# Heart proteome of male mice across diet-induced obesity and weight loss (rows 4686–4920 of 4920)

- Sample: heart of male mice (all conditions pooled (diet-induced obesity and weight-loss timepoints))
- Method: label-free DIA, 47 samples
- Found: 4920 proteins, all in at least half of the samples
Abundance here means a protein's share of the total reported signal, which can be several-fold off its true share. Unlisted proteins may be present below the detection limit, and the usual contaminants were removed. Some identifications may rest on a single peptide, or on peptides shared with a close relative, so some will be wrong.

rank	gene_name	accession	share (ppm)
4686	H2-Ab1	P14483	1.1
4687	Rapgef3	Q8VCC8	1.1
4688	Rpain	Q9CWY9	1.1
4689	Pde4dip	Q80YT7	1.1
4690	Ushbp1	Q8R370	1.1
4691	Mta1	Q8K4B0	1.1
4692	Erg	P81270	1.1
4693	Tbc1d8b	A3KGB4	1.1
4694	Wwc2	Q6NXJ0	1.1
4695	Cyp4f3/Cyp4f14	Q99N16	1.1
4696	C2cd2l	Q80X80	1.1
4697	Nudt15	Q8BG93	1.1
4698	Arhgap35	Q91YM2	1.1
4699	Fli1	P26323	1.1
4700	P01750	P01750	1.1
4701	Cdk17	Q8K0D0	1.1
4702	Aar2	Q9D2V5	1.1
4703	Map1a	Q9QYR6	1.1
4704	Kcmf1	Q80UY2	1.1
4705	Enpp1	P06802	1.1
4706	Dmxl1	Q6PNC0	1
4707	Znf592	Q8BHZ4	1
4708	Rps6kb1	Q8BSK8	1
4709	Mrtfb	P59759	1
4710	Cpd	O89001	1
4711	Smg1	Q8BKX6	1
4712	Trip6	Q9Z1Y4	1
4713	Lemd3	Q9WU40	1
4714	Fez2	Q6TYB5	1
4715	Gnl2	Q99LH1	1
4716	Tbc1d13	Q8R3D1	0.99
4717	Pogz	Q8BZH4	0.99
4718	Exosc4	Q921I9	0.99
4719	Rrp1	P56183	0.99
4720	Mau2	Q9D2X5	0.99
4721	Dnmt1	P13864	0.98
4722	Mxra7	Q9CZH7	0.98
4723	Ccdc69	Q3TCJ8	0.98
4724	Fam89b	Q9QUI1	0.98
4725	Zyg11b	Q3UFS0	0.97
4726	Asap1	Q9QWY8	0.97
4727	Asns	Q61024	0.96
4728	Rhoj	Q9ER71	0.96
4729	C1s1	Q8CG14	0.95
4730	Dgkz	Q80UP3	0.94
4731	Brap	Q99MP8	0.93
4732	Mocs2	Q9Z223	0.92
4733	Asb3	Q9WV72	0.91
4734	Enpp5	Q9EQG7	0.91
4735	Asf1a	Q9CQE6	0.9
4736	Adgrl2	Q8JZZ7	0.9
4737	Ccdc91	Q9D8L5	0.9
4738	Tbc1d1	Q60949	0.9
4739	Hspa1l	P16627	0.89
4740	Pdcl	Q9DBX2	0.89
4741	Heatr5b	Q8C547	0.89
4742	Ulk1	O70405	0.89
4743	Ifih1	Q8R5F7	0.89
4744	Lyar	Q08288	0.89
4745	Phc2	Q9QWH1	0.89
4746	Rnf31	Q924T7	0.88
4747	Lrrc40	Q9CRC8	0.87
4748	Mep1a	P28825	0.87
4749	Slc1a5	P51912	0.86
4750	Nat10	Q8K224	0.86
4751	Ubxn7	Q6P5G6	0.85
4752	Sp110	Q8BVK9	0.85
4753	Papola	Q61183	0.85
4754	Ripk1	Q60855	0.85
4755	Ptpn6	P29351	0.84
4756	Lyve1	Q8BHC0	0.83
4757	Polr2m	Q6P6I6	0.83
4758	Gigyf2	Q6Y7W8	0.83
4759	Lmtk2	Q3TYD6	0.83
4760	Casp3	P70677	0.83
4761	Q8C0X8	Q8C0X8	0.82
4762	Fam91a1	Q3UVG3	0.82
4763	Slc6a6	O35316	0.82
4764	Ptprg	Q05909	0.82
4765	Tbc1d17	Q8BYH7	0.82
4766	Dcun1d5	Q9CXV9	0.81
4767	Pcid2	Q8BFV2	0.79
4768	Pak1ip1	Q9DCE5	0.78
4769	Intu	Q059U7	0.78
4770	Gtf3c5	Q8R2T8	0.78
4771	Q8K207	Q8K207	0.78
4772	Tmem263	Q9DAM7	0.77
4773	Ugt3a2	Q8JZZ0	0.77
4774	Ttc32	Q9DAC7	0.77
4775	Rtn1	Q8K0T0	0.76
4776	Ark2n	Q8BH50	0.75
4777	Heatr5a	Q5PRF0	0.75
4778	Rgl3	Q3UYI5	0.73
4779	Ntn1	O09118	0.73
4780	Apaf1	O88879	0.73
4781	Nelfe	P19426	0.73
4782	Fggy	A2AJL3	0.72
4783	Cldn5	O54942	0.72
4784	Aftph	Q80WT5	0.71
4785	Nbea	Q9EPN1	0.71
4786	Pde8b	E9Q4S1	0.7
4787	Parp10	Q8CIE4	0.7
4788	Ctdspl2	Q8BG15	0.7
4789	Aqr	Q8CFQ3	0.69
4790	Agpat4	Q8K4X7	0.69
4791	Fam219b	Q14DQ1	0.68
4792	Pawr	Q925B0	0.68
4793	Znf182	Q6P560	0.67
4794	Zc3h6	Q8BYK8	0.66
4795	Rcc1l	Q9CYF5	0.65
4796	Tle5	P63002	0.65
4797	Nelfa	Q8BG30	0.64
4798	Arel1	Q8CHG5	0.64
4799	Sh3bp5l	Q99LH9	0.64
4800	Isg20l2	Q3U1G5	0.64
4801	Wrnip1	Q91XU0	0.63
4802	Cdc42ep4	Q9JM96	0.63
4803	Gfod2	Q9CYH5	0.63
4804	Tmco4	Q91WU4	0.62
4805	Pno1	Q9CPS7	0.61
4806	Phtf2	Q8CB19	0.6
4807	Anapc7	Q9WVM3	0.6
4808	Cfap20	Q8BTU1	0.6
4809	Gnmt	Q9QXF8	0.6
4810	Sin3a	Q60520	0.59
4811	C2	P21180	0.59
4812	Akap10	O88845	0.59
4813	Asb4	Q9WV71	0.59
4814	Bod1l	E9Q6J5	0.59
4815	Zc3h11a	Q6NZF1	0.58
4816	Adnp	Q9Z103	0.58
4817	Ints5	Q8CHT3	0.58
4818	Pcolce	Q61398	0.57
4819	Edem3	Q2HXL6	0.57
4820	Irak3	Q8K4B2	0.57
4821	Heatr6	Q6P1G0	0.57
4822	Rnf126	Q91YL2	0.56
4823	Rnf25	Q9QZR0	0.56
4824	Adcy5	P84309	0.55
4825	Slc36a2	Q8BHK3	0.55
4826	Pih1d1	Q9CQJ2	0.55
4827	Pla2g4a	P47713	0.55
4828	Snap91	Q61548	0.54
4829	Znf787	Q8BIF9	0.54
4830	Pdzk1	Q9JIL4	0.53
4831	Znf598	Q80YR4	0.53
4832	Nemf	Q8CCP0	0.53
4833	Gemin5	Q8BX17	0.53
4834	Amotl2	Q8K371	0.53
4835	Cln5	Q3UMW8	0.52
4836	Arhgef40	Q3UPH7	0.52
4837	Irs1	P35569	0.51
4838	Phip	Q8VDD9	0.51
4839	Rbm28	Q8CGC6	0.51
4840	Ap5b1	Q3TAP4	0.5
4841	Mageb16	Q9CWV4	0.5
4842	Irag1	Q9WUX5	0.5
4843	Irf2bp1	Q8R3Y8	0.49
4844	Rbbp6	P97868	0.49
4845	Fen1	P39749	0.49
4846	Gtf2f1	Q3THK3	0.48
4847	Hoxd10	P28359	0.48
4848	Baiap2l1	Q9DBJ3	0.48
4849	Cpeb4	Q7TN98	0.48
4850	Pgap4	Q91YV9	0.47
4851	Sipa1l2	Q80TE4	0.46
4852	Slc4a7	Q8BTY2	0.46
4853	Dvl1	P51141	0.46
4854	Ddx27	Q921N6	0.45
4855	Snap25	P60879	0.45
4856	Trim56	Q80VI1	0.45
4857	Exosc2	Q8VBV3	0.45
4858	Napepld	Q8BH82	0.44
4859	Rfc1	P35601	0.44
4860	Chtf18	Q8BIW9	0.44
4861	Bfar	Q8R079	0.44
4862	Ifi203	O35368	0.44
4863	Ncor2	Q9WU42	0.42
4864	Med31	Q9CXU1	0.42
4865	Smap1	Q91VZ6	0.42
4866	Trmt11	Q9CWH5	0.41
4867	Kif3a/Kif3b	P28741	0.4
4868	Arhgap45	Q3TBD2	0.4
4869	Samd9l	Q69Z37	0.4
4870	Pi4kb	Q8BKC8	0.39
4871	Ankzf1	Q80UU1	0.39
4872	Narf	Q9CYQ7	0.39
4873	Rbm10	Q99KG3	0.38
4874	Med14	A2ABV5	0.37
4875	Orc4	O88708	0.35
4876	Dop1b	Q3UHQ6	0.35
4877	Mcm6	P97311	0.35
4878	Lrrfip1	Q3UZ39	0.35
4879	Mta3	Q924K8	0.35
4880	Gpkow	Q56A08	0.34
4881	Hecw2	Q6I6G8	0.34
4882	Ccm2	Q8K2Y9	0.33
4883	Chd1l	Q9CXF7	0.32
4884	Skida1	Q80YR3	0.32
4885	Ssu72	Q9CY97	0.32
4886	Terf2	O35144	0.32
4887	Golph3l	Q8R088	0.32
4888	Fig4	Q91WF7	0.32
4889	Cep135	Q6P5D4	0.32
4890	Deptor	Q570Y9	0.31
4891	App	P12023	0.31
4892	Tmem117	Q8BH18	0.31
4893	Dido1	Q8C9B9	0.31
4894	Rbsn	Q80Y56	0.3
4895	Scyl3	Q9DBQ7	0.3
4896	Ifngr1	P15261	0.3
4897	Supt7l	Q9CZV5	0.3
4898	Ppp1r13b	Q62415	0.29
4899	Atg4b	Q8BGE6	0.28
4900	Rab32	Q9CZE3	0.27
4901	Zfyve26	Q5DU37	0.27
4902	Prpf38b	Q80SY5	0.27
4903	Stk10	O55098	0.26
4904	Dlgap4	B1AZP2	0.25
4905	Virma	A2AIV2	0.25
4906	Crocc	Q8CJ40	0.23
4907	Sppl2a	Q9JJF9	0.23
4908	Tmem94	Q7TSH8	0.23
4909	Spats2	Q8K1N4	0.21
4910	Tmem176b	Q9R1Q6	0.21
4911	Atp6v0a2	P15920	0.2
4912	Ppil2	Q9D787	0.18
4913	Phf10	Q9D8M7	0.18
4914	Hmcn2	A2AJ76	0.18
4915	Synm	Q70IV5	0.14
4916	Ccnk	O88874	0.13
4917	Ift81	O35594	0.13
4918	Tubgcp5	Q8BKN5	0.12
4919	Tnrc6c	Q3UHC0	0.1
4920	Meox2	P32443	0.086